Title: SAOUHSC_02935 (HTH-type transcriptional regulator), Staphylococcus aureus [Q2FV08]

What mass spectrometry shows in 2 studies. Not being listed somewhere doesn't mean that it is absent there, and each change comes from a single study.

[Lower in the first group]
- Staphylococcus aureus NCTC 8325 cells grown in B medium | sorafenib-resistant isolate (3rd) vs wild type | 1.5x (n=4)
- Staphylococcus aureus USA300 JE2 strains grown in Mueller-Hinton broth | monensin-resistant mutant 2 vs susceptible parent strain | 1.7x (n=2)
- Staphylococcus aureus USA300 JE2 strains grown in Mueller-Hinton broth | monensin-resistant mutant 3 vs susceptible parent strain | 1.4x (n=2)
- Staphylococcus aureus USA300 JE2 strains grown in Mueller-Hinton broth | monensin-resistant mutant 4 vs susceptible parent strain | 1.7x (n=2)